Zea mays LOC100273341 40S ribosomal protein S18

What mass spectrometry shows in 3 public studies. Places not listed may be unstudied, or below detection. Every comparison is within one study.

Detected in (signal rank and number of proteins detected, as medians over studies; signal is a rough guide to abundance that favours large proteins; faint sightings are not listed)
root [rank 540 of 1000 (2 studies, 440 to 630)]
leaf [rank 720 of 1200 (1 study)]

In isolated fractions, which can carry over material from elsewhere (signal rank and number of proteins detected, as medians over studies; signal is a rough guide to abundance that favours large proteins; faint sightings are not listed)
root, soluble fraction [rank 84 of 1100 (1 study)]

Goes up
PEG osmotic stress vs control in tolerant line [leaves of popcorn maize seedlings of the osmotic-tolerant inbred line 1824-2]: quantified only in Tolerant PEG (n=3)
PEG osmotic stress vs control in sensitive line [leaves of popcorn maize seedlings of the osmotic-sensitive inbred line 1877-3]: 8x (n=3)